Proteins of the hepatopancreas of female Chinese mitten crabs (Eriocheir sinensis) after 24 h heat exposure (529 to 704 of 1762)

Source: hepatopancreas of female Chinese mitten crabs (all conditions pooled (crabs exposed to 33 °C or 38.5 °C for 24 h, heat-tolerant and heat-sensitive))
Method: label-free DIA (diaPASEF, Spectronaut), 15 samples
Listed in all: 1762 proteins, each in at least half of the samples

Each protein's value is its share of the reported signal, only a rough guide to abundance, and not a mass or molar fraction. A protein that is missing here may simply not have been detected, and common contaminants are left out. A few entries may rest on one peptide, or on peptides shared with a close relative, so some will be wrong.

id	name	organism	share (%)	detected in
CLIP1	XP_045137013.1 CAP-Gly domain-containing linker protein 1-like isoform X3	Portunus trituberculatus	0.026	14/15
CAND1	XP_045123978.1 cullin-associated NEDD8-dissociated protein 1-like	Portunus trituberculatus	0.026	15/15
fggy	XP_045115607.1 FGGY carbohydrate kinase domain-containing protein-like isoform X2	Portunus trituberculatus	0.026	15/15
ncbi_126987844	XP_045124695.1 uncharacterized protein LOC123512377	Portunus trituberculatus	0.026	14/15
TUFM	XP_045104017.1 elongation factor Tu, mitochondrial-like	Portunus trituberculatus	0.026	15/15
Clta	XP_045111772.1 clathrin light chain-like isoform X1	Portunus trituberculatus	0.026	15/15
ncbi_126986884	XP_045117428.1 uncharacterized protein LOC123508074 isoform X1	Portunus trituberculatus	0.026	15/15
ncbi_127007037			0.025	10/15
lyrm4	XP_045125769.1 LYR motif-containing protein 4-like	Portunus trituberculatus	0.025	15/15
chid1	XP_045124421.1 chitinase domain-containing protein 1-like	Portunus trituberculatus	0.025	14/15
CHP1	ALV82310.1 calcineurin B-like protein 1	Gecarcinus lateralis	0.025	15/15
mov10b.1	XP_042224254.1 putative helicase mov-10-B.1 isoform X2	Homarus americanus	0.025	15/15
mindy3	XP_045123882.1 ubiquitin carboxyl-terminal hydrolase MINDY-3-like isoform X1	Portunus trituberculatus	0.025	15/15
ncbi_127007887	XP_045119693.1 mucin-12-like	Portunus trituberculatus	0.025	14/15
Itga8	XP_045606906.1 integrin alpha-8-like	Procambarus clarkii	0.025	15/15
LRR1	XP_045133468.1 leucine-rich repeat protein 1-like	Portunus trituberculatus	0.025	15/15
VPS4B	XP_045124804.1 vacuolar protein sorting-associated protein 4-like	Portunus trituberculatus	0.025	15/15
ncbi_127006182	KAG0716181.1 hypothetical protein GWK47_010299	Chionoecetes opilio	0.025	15/15
atp6v1c1a	XP_045120885.1 LOW QUALITY PROTEIN: V-type proton ATPase subunit C-like	Portunus trituberculatus	0.024	15/15
AK3	KAG0715142.1 GTP:AMP phosphotransferase AK3, mitochondrial	Chionoecetes opilio	0.024	15/15
ncbi_127005196	XP_045110230.1 alpha-ketoglutarate-dependent 2,4-dichlorophenoxyacetate dioxygenase-like	Portunus trituberculatus	0.024	13/15
NPEPL1	XP_045114379.1 probable aminopeptidase NPEPL1	Portunus trituberculatus	0.024	14/15
Chmp6	XP_045136371.1 charged multivesicular body protein 6-A-like	Portunus trituberculatus	0.024	15/15
EHD3	XP_045124398.1 EH domain-containing protein 3-like isoform X2	Portunus trituberculatus	0.024	15/15
Pdcd10	XP_045102643.1 programmed cell death protein 10-like	Portunus trituberculatus	0.024	15/15
SERPINB3	XP_045137355.1 leukocyte elastase inhibitor-like isoform X1	Portunus trituberculatus	0.024	15/15
GOT1	XP_045113634.1 aspartate aminotransferase, cytoplasmic-like	Portunus trituberculatus	0.024	15/15
VWA5A	XP_045123530.1 von Willebrand factor A domain-containing protein 5A-like isoform X1	Portunus trituberculatus	0.024	15/15
Gars1	XP_045120077.1 glycine--tRNA ligase-like isoform X1	Portunus trituberculatus	0.024	15/15
Mettl26	XP_045128400.1 methyltransferase-like 26	Portunus trituberculatus	0.024	14/15
ETFA	KAG0710379.1 Electron transfer flavoprotein subunit alpha, mitochondrial	Chionoecetes opilio	0.024	15/15
ncbi_127005242	XP_045105862.1 proteoglycan 4-like isoform X1	Portunus trituberculatus	0.024	15/15
Rpn7	XP_045118506.1 26S proteasome non-ATPase regulatory subunit 6-like	Portunus trituberculatus	0.024	15/15
rtn1-a	XP_045124685.1 reticulon-2-like isoform X1	Portunus trituberculatus	0.024	15/15
ncbi_126983344	XP_045118618.1 uncharacterized protein LOC123508778 isoform X4	Portunus trituberculatus	0.024	15/15
AP1G1	XP_045138657.1 AP-1 complex subunit gamma-1-like isoform X1	Portunus trituberculatus	0.024	15/15
SACM1L	XP_045121674.1 LOW QUALITY PROTEIN: phosphatidylinositol-3-phosphatase SAC1-like	Portunus trituberculatus	0.024	13/15
Manf	XP_045127099.1 mesencephalic astrocyte-derived neurotrophic factor homolog	Portunus trituberculatus	0.024	15/15
AGL	XP_045118155.1 LOW QUALITY PROTEIN: neuroblast differentiation-associated protein AHNAK-like	Portunus trituberculatus	0.024	15/15
Grn	XP_045130476.1 progranulin-like isoform X2	Portunus trituberculatus	0.023	14/15
ncbi_126995161	KAG0711457.1 hypothetical protein GWK47_020573	Chionoecetes opilio	0.023	15/15
RRAGD	QID57930.1 ras-related GTP-binding protein C/D-like	Eriocheir sinensis	0.023	15/15
FAF1	XP_045116763.1 FAS-associated factor 1-like	Portunus trituberculatus	0.023	15/15
ncbi_127009483	TRY80727.1 hypothetical protein TCAL_06306	Tigriopus californicus	0.023	12/15
selenbp1-a	XP_045103872.1 selenium-binding protein 2-like isoform X5	Portunus trituberculatus	0.023	15/15
Eps8	XP_045134188.1 epidermal growth factor receptor kinase substrate 8-like isoform X1	Portunus trituberculatus	0.023	15/15
PLDDELTA	XP_045134021.1 phospholipase D gamma 1-like	Portunus trituberculatus	0.023	15/15
HPGDS	KAG0728186.1 Hematopoietic prostaglandin D synthase	Chionoecetes opilio	0.023	15/15
HACD3	XP_045111322.1 very-long-chain (3R)-3-hydroxyacyl-CoA dehydratase-like isoform X1	Portunus trituberculatus	0.023	15/15
Bbox1	XP_045103370.1 gamma-butyrobetaine dioxygenase-like isoform X3	Portunus trituberculatus	0.023	15/15
SPBC1289.14	XP_045110381.1 putative aldolase class 2 protein CC_1201	Portunus trituberculatus	0.023	15/15
MPP5	XP_042210004.1 uncharacterized protein LOC121857817 isoform X1	Homarus americanus	0.023	8/15
ANPEP	QIR83472.1 N-aminopeptidase, partial	Eriocheir sinensis	0.023	15/15
Sec3	XP_045109972.1 exocyst complex component 1-like	Portunus trituberculatus	0.023	14/15
Eif4g3	XP_045115446.1 eukaryotic translation initiation factor 4 gamma 3-like	Portunus trituberculatus	0.023	15/15
Agrn	XP_045104576.1 uncharacterized protein LOC123500026	Portunus trituberculatus	0.023	12/15
STT3B	XP_045108110.1 LOW QUALITY PROTEIN: dolichyl-diphosphooligosaccharide--protein glycosyltransferase subunit STT3B-like	Portunus trituberculatus	0.023	15/15
PSMD5	XP_045127783.1 LOW QUALITY PROTEIN: 26S proteasome non-ATPase regulatory subunit 5-like	Portunus trituberculatus	0.023	15/15
ncbi_127003322	XP_045110158.1 uncharacterized protein LOC123504015	Portunus trituberculatus	0.023	15/15
Lcp1	XP_045126404.1 plastin-2-like isoform X1	Portunus trituberculatus	0.023	15/15
RNLS	XP_045122355.1 renalase-like isoform X1	Portunus trituberculatus	0.023	14/15
RPN1	XP_045121730.1 dolichyl-diphosphooligosaccharide--protein glycosyltransferase subunit 1-like	Portunus trituberculatus	0.023	15/15
PCDHGA10	KAG0718110.1 Protein dachsous	Chionoecetes opilio	0.022	15/15
Tbca	XP_045122099.1 tubulin-specific chaperone A-like isoform X1	Portunus trituberculatus	0.022	14/15
Nop60B	XP_045105963.1 H/ACA ribonucleoprotein complex subunit 4-like	Portunus trituberculatus	0.022	15/15
RAB8A	XP_037785499.1 ras-related protein Rab-8A-like isoform X1	Penaeus monodon	0.022	14/15
PRDX4	QIX12307.1 Peroxiredoxin 4	Eriocheir sinensis	0.022	13/15
NSFL1C	XP_045114383.1 NSFL1 cofactor p47-like	Portunus trituberculatus	0.022	15/15
TLN2	XP_045133205.1 talin-2-like isoform X1	Portunus trituberculatus	0.022	15/15
l(2)gd1	XP_045138932.1 coiled-coil and C2 domain-containing protein 1-like	Portunus trituberculatus	0.022	15/15
NUDC	XP_045600250.1 nuclear migration protein nudC-like isoform X1	Procambarus clarkii	0.022	15/15
ncbi_126980868	XP_045113619.1 uncharacterized protein LOC123505872	Portunus trituberculatus	0.022	15/15
USP7	XP_045119491.1 ubiquitin carboxyl-terminal hydrolase 7-like	Portunus trituberculatus	0.022	15/15
ncbi_126981353	ADF87490.1 ferritin 1	Eriocheir sinensis	0.022	15/15
ncbi_126987969	XP_045115978.1 LOW QUALITY PROTEIN: uncharacterized protein LOC123507270	Portunus trituberculatus	0.022	15/15
SSB		Chionoecetes opilio	0.022	15/15
SLC11A2	XP_045102751.1 natural resistance-associated macrophage protein 2-like	Portunus trituberculatus	0.022	14/15
Ndufs2	KAG0723632.1 NADH dehydrogenase [ubiquinone] iron-sulfur protein 2, mitochondrial	Chionoecetes opilio	0.021	15/15
ncbi_127004831			0.021	15/15
Inx2	KAG0712606.1 Innexin inx2	Chionoecetes opilio	0.021	15/15
fth1-a	ADD17345.1 ferritin 3	Eriocheir sinensis	0.021	15/15
HADHB	KAG0713417.1 Trifunctional enzyme subunit beta, mitochondrial	Chionoecetes opilio	0.021	15/15
eIF3j	XP_045135249.1 eukaryotic translation initiation factor 3 subunit J-like	Portunus trituberculatus	0.021	15/15
Dsor1	XP_045101585.1 dual specificity mitogen-activated protein kinase kinase 1-like isoform X1	Portunus trituberculatus	0.021	15/15
ncbi_126995528	XP_045129711.1 phytanoyl-CoA dioxygenase, peroxisomal-like	Portunus trituberculatus	0.021	15/15
NDUFS3	XP_045133144.1 NADH dehydrogenase [ubiquinone] iron-sulfur protein 3, mitochondrial-like	Portunus trituberculatus	0.021	15/15
PLPP3	XP_045119409.1 phospholipid phosphatase 1-like	Portunus trituberculatus	0.021	15/15
GSTM1	QCI55811.1 glutathione S-transferase	Eriocheir sinensis	0.021	15/15
Gdh	AEO72077.1 glutamate dehydrogenase	Eriocheir sinensis	0.021	15/15
Txndc17	XP_045125639.1 thioredoxin domain-containing protein 17-like	Portunus trituberculatus	0.021	13/15
SFXN3	XP_045114771.1 sideroflexin-3-like isoform X1	Portunus trituberculatus	0.021	15/15
Patj	XP_045125724.1 multiple PDZ domain protein-like isoform X1	Portunus trituberculatus	0.021	15/15
Cyc1	XP_045124021.1 cytochrome c1, heme protein, mitochondrial-like, partial	Portunus trituberculatus	0.021	15/15
cora	XP_045608721.1 band 4.1-like protein 3 isoform X12	Procambarus clarkii	0.021	15/15
Dnajc9	XP_045132703.1 dnaJ homolog subfamily C member 9-like	Portunus trituberculatus	0.021	14/15
HNRNPR	XP_042236499.1 heterogeneous nuclear ribonucleoprotein Q-like isoform X5	Homarus americanus	0.021	15/15
alg11	KAG0710927.1 GDP-Man:Man(3)GlcNAc(2)-PP-Dol alpha-1,2-mannosyltransferase	Chionoecetes opilio	0.021	14/15
CTSC	XP_045124495.1 dipeptidyl peptidase 1-like	Portunus trituberculatus	0.021	13/15
Nucb2	XP_045123393.1 nucleobindin-2-like isoform X2	Portunus trituberculatus	0.02	15/15
Ndufs1	XP_045123265.1 NADH-ubiquinone oxidoreductase 75 kDa subunit, mitochondrial-like isoform X2	Portunus trituberculatus	0.02	15/15
RpL13A	KAG0714964.1 60S ribosomal protein L13a	Chionoecetes opilio	0.02	11/15
Ran	XP_042208916.1 GTP-binding nuclear protein Ran	Homarus americanus	0.02	15/15
rars1	XP_045126738.1 arginine--tRNA ligase, cytoplasmic-like isoform X1	Portunus trituberculatus	0.02	15/15
ncbi_127002811	XP_045123473.1 phytanoyl-CoA dioxygenase 1-like	Portunus trituberculatus	0.02	15/15
Kpnb1	XP_045131227.1 importin subunit beta-1-like isoform X1	Portunus trituberculatus	0.02	15/15
RAB11A	XP_037775441.1 ras-related protein Rab-11A-like isoform X1	Penaeus monodon	0.02	15/15
VBP1	XP_045136372.1 prefoldin subunit 3-like	Portunus trituberculatus	0.02	15/15
CPNE8	XP_045119743.1 copine-8-like isoform X1	Portunus trituberculatus	0.02	15/15
Cbp80	XP_045106523.1 nuclear cap-binding protein subunit 1-like isoform X2	Portunus trituberculatus	0.02	14/15
ncbi_126989093	KAG0728600.1 Peptidyl-prolyl cis-trans isomerase CYP18-4	Chionoecetes opilio	0.02	15/15
bub3	XP_045124808.1 mitotic checkpoint protein BUB3-like isoform X1	Portunus trituberculatus	0.02	15/15
l(2)efl	XP_045131958.1 titin-like isoform X36	Portunus trituberculatus	0.02	15/15
Psmd12	APZ74270.1 26S proteamsome non-ATPase subunit 12	Eriocheir sinensis	0.02	15/15
ncbi_126988010	AGG23537.1 C-type Lectin LecD	Eriocheir sinensis	0.019	15/15
PPP5C	XP_042209546.1 serine/threonine-protein phosphatase 5-like	Homarus americanus	0.019	15/15
Otogl	XP_045120290.1 uncharacterized protein LOC123509802	Portunus trituberculatus	0.019	15/15
Cdc37	XP_045125575.1 hsp90 co-chaperone Cdc37-like	Portunus trituberculatus	0.019	15/15
Tubgcp6	XP_045138602.1 gamma-tubulin complex component 6-like isoform X1	Portunus trituberculatus	0.019	15/15
DEK	XP_045118550.1 protein DEK-like isoform X1	Portunus trituberculatus	0.019	15/15
ncbi_126992013	XP_045113469.1 SAP domain-containing ribonucleoprotein-like	Portunus trituberculatus	0.019	15/15
impdh1b	XP_045118335.1 inosine-5'-monophosphate dehydrogenase 1-like isoform X1	Portunus trituberculatus	0.019	15/15
ncbi_126985555	XP_045125325.1 MIF-like protein mif-2	Portunus trituberculatus	0.019	15/15
ncbi_126984857	CBN88274.1 hemoglobin	Carcinus maenas	0.019	15/15
DNM1L	XP_045127883.1 dynamin-1-like protein isoform X4	Portunus trituberculatus	0.019	15/15
ncbi_126986280	XP_045105622.1 flightin-like isoform X1	Portunus trituberculatus	0.019	14/15
ZMPSTE24	XP_045114217.1 CAAX prenyl protease 1 homolog	Portunus trituberculatus	0.019	14/15
Sardh	XP_045118144.1 sarcosine dehydrogenase, mitochondrial-like	Portunus trituberculatus	0.019	15/15
ncbi_127003802	XP_045130817.1 uncharacterized protein LOC123515947	Portunus trituberculatus	0.019	15/15
eif3l	XP_045128571.1 LOW QUALITY PROTEIN: eukaryotic translation initiation factor 3 subunit L-like	Portunus trituberculatus	0.019	15/15
ncbi_127008335	XP_037779055.1 uncharacterized protein LOC119575479	Penaeus monodon	0.019	13/15
up	XP_037782228.1 troponin T, skeletal muscle-like isoform X1	Penaeus monodon	0.019	10/15
ncbi_126991010	XP_045102668.1 oplophorus-luciferin 2-monooxygenase non-catalytic subunit-like isoform X1	Portunus trituberculatus	0.019	15/15
UCHL3	XP_045108593.1 ubiquitin carboxyl-terminal hydrolase isozyme L3-like	Portunus trituberculatus	0.019	15/15
ttn-1	XP_045113751.1 titin homolog	Portunus trituberculatus	0.019	15/15
AKR1B1	XP_042886852.1 aldo-keto reductase family 1 member B1-like	Penaeus japonicus	0.019	14/15
ncbi_126982106			0.019	15/15
ncbi_126997517	XP_045134816.1 flocculation protein FLO11-like isoform X2	Portunus trituberculatus	0.019	15/15
art-1	XP_045135757.1 probable very-long-chain enoyl-CoA reductase art-1	Portunus trituberculatus	0.018	15/15
col2a1	KAG0712692.1 Collagen alpha-2(I) chain	Chionoecetes opilio	0.018	15/15
CELA2A	ATO74509.1 collagenolytic serine protease	Eriocheir sinensis	0.018	15/15
GLT1	XP_045139117.1 LOW QUALITY PROTEIN: glutamate synthase	Portunus trituberculatus	0.018	15/15
HYPK	XP_045109158.1 huntingtin-interacting protein K-like	Portunus trituberculatus	0.018	15/15
CYRIB	XP_045604314.1 CYFIP-related Rac1 interactor B-like	Procambarus clarkii	0.018	14/15
Hnrnpul1	XP_045112502.1 heterogeneous nuclear ribonucleoprotein U-like protein 1	Portunus trituberculatus	0.018	15/15
RDH12	XP_045101618.1 retinol dehydrogenase 11-like	Portunus trituberculatus	0.018	15/15
IST1	XP_045123620.1 IST1 homolog	Portunus trituberculatus	0.018	14/15
Sap47	XP_045110585.1 synapse-associated protein of 47 kDa-like isoform X1	Portunus trituberculatus	0.018	15/15
Prmt9	XP_045109143.1 uncharacterized protein LOC123503444	Portunus trituberculatus	0.018	10/15
C19orf54	XP_045128495.1 mucin-5AC-like	Portunus trituberculatus	0.018	13/15
His4	XP_040159894.1 uncharacterized protein LOC120898303	Anopheles arabiensis	0.018	15/15
ncbi_126985193	XP_045124917.1 LOW QUALITY PROTEIN: microtubule-associated protein futsch-like	Portunus trituberculatus	0.018	15/15
ZFR	XP_045112100.1 zinc finger RNA-binding protein-like isoform X3	Portunus trituberculatus	0.018	15/15
dlg1	XP_042222962.1 disks large 1 tumor suppressor protein-like isoform X1	Homarus americanus	0.018	15/15
ncbi_127002214	XP_037799825.1 LOW QUALITY PROTEIN: basement membrane-specific heparan sulfate proteoglycan core protein-like	Penaeus monodon	0.017	15/15
CalpB	XP_045125569.1 uncharacterized protein LOC123512936	Portunus trituberculatus	0.017	15/15
Sgtb	XP_045585445.1 small glutamine-rich tetratricopeptide repeat-containing protein alpha-like isoform X2	Procambarus clarkii	0.017	15/15
ADARB1	XP_045122114.1 double-stranded RNA-specific editase 1-like isoform X1	Portunus trituberculatus	0.017	14/15
FLT1	XP_045125240.1 vascular endothelial growth factor receptor kdr-like isoform X2	Portunus trituberculatus	0.017	15/15
VTI1B	XP_045112333.1 vesicle transport through interaction with t-SNAREs homolog 1B-like isoform X1	Portunus trituberculatus	0.017	14/15
GBE1	XP_045113010.1 1,4-alpha-glucan-branching enzyme-like isoform X1	Portunus trituberculatus	0.017	15/15
Sirt2	QHD64855.1 silent information regulator 1	Gecarcinus lateralis	0.017	15/15
cse1l	XP_045124934.1 exportin-2-like	Portunus trituberculatus	0.017	15/15
FK506-bp2	XP_045109328.1 peptidyl-prolyl cis-trans isomerase Fkbp12-like	Portunus trituberculatus	0.017	13/15
RPS16	XP_045126755.1 40S ribosomal protein S16-like	Portunus trituberculatus	0.017	12/15
Hrb27C	XP_045119924.1 heterogeneous nuclear ribonucleoprotein 27C-like isoform X1	Portunus trituberculatus	0.017	13/15
Copb2	XP_045125691.1 coatomer subunit beta'-like isoform X6	Portunus trituberculatus	0.017	15/15
Clbn	XP_045115936.1 nuclear export mediator factor NEMF-like isoform X1	Portunus trituberculatus	0.017	13/15
PPAF1	XP_045115569.1 LOW QUALITY PROTEIN: phenoloxidase-activating factor 1-like	Portunus trituberculatus	0.017	15/15
Phkg1	XP_045139040.1 phosphorylase b kinase gamma catalytic chain, skeletal muscle/heart isoform-like isoform X2	Portunus trituberculatus	0.017	14/15
aspdh	XP_042233055.1 putative L-aspartate dehydrogenase	Homarus americanus	0.017	14/15
DMXL1	XP_045108400.1 LOW QUALITY PROTEIN: dmX-like protein 2	Portunus trituberculatus	0.017	13/15
Dys	ROT67522.1 putative dystrophin-like isoform X2	Penaeus vannamei	0.017	14/15
ncbi_127001526	XP_045102037.1 uncharacterized protein LOC123498720	Portunus trituberculatus	0.017	11/15
VhaSFD	XP_045115213.1 V-type proton ATPase subunit H-like	Portunus trituberculatus	0.017	14/15
Samui	XP_045112079.1 BAG domain-containing protein Samui-like isoform X1	Portunus trituberculatus	0.017	15/15
Comp	XP_045129658.1 cartilage oligomeric matrix protein-like isoform X3	Portunus trituberculatus	0.017	15/15